== IKKα (CHUK) knockout versus wild-type human colorectal cancer organoid cells ==

IKKα, encoded by CHUK, is a kinase of the IKK complex. Besides its role in NF-κB signalling, it acts on other oncogenic pathways, including DNA-damage signalling, BRD4 and JAK/STAT3. In this study, however, losing IKKα made colorectal cancer organoid cells more metastatic, with higher tight-junction proteins and a shift to collective migration. Here it was knocked out in cells of a patient-derived colorectal cancer organoid line, and whole-cell proteomes were compared with the unedited line.

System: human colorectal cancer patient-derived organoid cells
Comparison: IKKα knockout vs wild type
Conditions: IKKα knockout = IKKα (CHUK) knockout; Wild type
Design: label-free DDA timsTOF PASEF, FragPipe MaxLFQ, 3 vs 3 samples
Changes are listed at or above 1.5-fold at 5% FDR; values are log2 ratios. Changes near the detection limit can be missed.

Of 2898 proteins compared, 48 were higher and 33 lower in “IKKα knockout” than in “Wild type”.

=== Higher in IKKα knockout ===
HSD17B2 [P37059]; +3.1, 3/3 agree
CEACAM5 [P06731]; +2.8, 3/3 agree
MYO1A [Q9UBC5]; +2.7, 3/3 agree
H1-0 [P07305]; +2.0, 3/3 agree
LPCAT4 [Q643R3]; +2.0, 3/3 agree
IQGAP2 [Q13576]; +1.8, 3/3 agree
NDRG1 [Q92597]; +1.6, 3/3 agree
SELENBP1 [Q13228]; +1.6, 3/3 agree
SH3BGRL3 [Q9H299]; +1.6, 3/3 agree
CYP2S1 [Q96SQ9]; +1.4, 3/3 agree
RPL31 [P62899]; +1.3, 3/3 agree
ASL [P04424]; +1.3, 3/3 agree
CDH17 [Q12864]; +1.3, 3/3 agree
AKR1B10 [O60218]; +1.2, 3/3 agree
SCIN [Q9Y6U3]; +1.2, 3/3 agree
WDR7 [Q9Y4E6]; +1.2, 2/2 agree
HSDL2 [Q6YN16]; +1.2, 3/3 agree
GSTK1 [Q9Y2Q3]; +1.2, 3/3 agree
LGMN [Q99538]; +1.1, 3/3 agree
GAN [Q9H2C0]; +1.1, 3/3 agree
VILL [O15195]; +1.1, 3/3 agree
HP1BP3 [Q5SSJ5]; +1.1, 3/3 agree
ETFDH [Q16134]; +1.1, 3/3 agree
ZYX [Q15942]; +1.1, 3/3 agree
PCK2 [Q16822]; +1.0, 3/3 agree
LGALS4 [P56470]; +1.0, 3/3 agree
FAM114A1 [Q8IWE2]; +1.0, 3/3 agree
ALDOC [P09972]; +1.0, 3/3 agree
CMBL [Q96DG6]; +0.9, 3/3 agree
BPNT1 [O95861]; +0.9, 3/3 agree
CMAS [Q8NFW8]; +0.8, 3/3 agree
MYO1D [O94832]; +0.8, 3/3 agree
PAPSS2 [O95340]; +0.8, 3/3 agree
ITGA2 [P17301]; +0.8, 3/3 agree
LIMA1 [Q9UHB6]; +0.7, 3/3 agree
GALE [Q14376]; +0.7, 3/3 agree
POF1B [Q8WVV4]; +0.7, 3/3 agree
MYH14 [Q7Z406]; +0.7, 3/3 agree
KIF13B [Q9NQT8]; +0.6, 3/3 agree

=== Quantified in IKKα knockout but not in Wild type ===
REG4 [Q9BYZ8]; 3/3 replicates
TFF3 [Q07654]; 3/3 replicates
FABP1 [P07148]; 3/3 replicates
ANXA10 [Q9UJ72]; 3/3 replicates
HMGCS2 [P54868]; 3/3 replicates
CES2 [O00748]; 3/3 replicates
MUC5B [Q9HC84]; 3/3 replicates
BCAS1 [O75363]; 3/3 replicates
MAOB [P27338]; 3/3 replicates

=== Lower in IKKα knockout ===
MCM3 [P25205]; -2.2, 2/2 agree
ANXA6 [P08133]; -1.8, 3/3 agree
NSFL1C [Q9UNZ2]; -1.6, 3/3 agree
PSMF1 [Q92530]; -1.6, 3/3 agree
CDS2 [O95674]; -1.6, 2/2 agree
SERPINB6 [P35237]; -1.5, 3/3 agree
MCM2 [P49736]; -1.4, 3/3 agree
SF3B6 [Q9Y3B4]; -1.4, 2/2 agree
PTMA [P06454]; -1.3, 3/3 agree
PCNA [P12004]; -1.3, 2/2 agree
SERF2 [P84101]; -1.2, 3/3 agree
CLU [P10909]; -1.1, 3/3 agree
FKBP1A [P62942]; -1.1, 3/3 agree
KLK6 [Q92876]; -1.1, 3/3 agree
CTBP2 [P56545]; -1.0, 3/3 agree
GGH [Q92820]; -0.9, 3/3 agree
CAD [P27708]; -0.8, 3/3 agree
SH3BGRL [O75368]; -0.8, 3/3 agree
RPIA [P49247]; -0.8, 3/3 agree
STMN1 [P16949]; -0.8, 3/3 agree
LGALS1 [P09382]; -0.7, 3/3 agree
PCNP [Q8WW12]; -0.7, 3/3 agree
FERMT1 [Q9BQL6]; -0.7, 3/3 agree
RPA1 [P27694]; -0.7, 3/3 agree
PDIA6 [Q15084]; -0.7, 3/3 agree
DDX6 [P26196]; -0.7, 3/3 agree
TCEA1 [P23193]; -0.6, 3/3 agree
PPM1G [O15355]; -0.6, 3/3 agree

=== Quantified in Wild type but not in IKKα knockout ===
ZCCHC4 [Q9H5U6]; 3/3 replicates
ZC3H8 [Q8N5P1]; 3/3 replicates
ITPA [Q9BY32]; 3/3 replicates
AHNAK2 [Q8IVF2]; 3/3 replicates
RCL1 [Q9Y2P8]; 3/3 replicates

Many proteins of differentiated intestinal epithelium are higher in the knockout: brush-border proteins (MYO1A, villin-like protein, CDH17), CEACAM5, galectin-4, and the goblet-cell products TFF3, REG4 and MUC5B, which were detected only in knockout cells. DNA replication proteins such as MCM2, MCM3 and PCNA are lower, which suggests less proliferation. Knockout cell lines can differ from one another by clonal variation, and the knockout samples agreed less closely with each other than the wild-type samples did.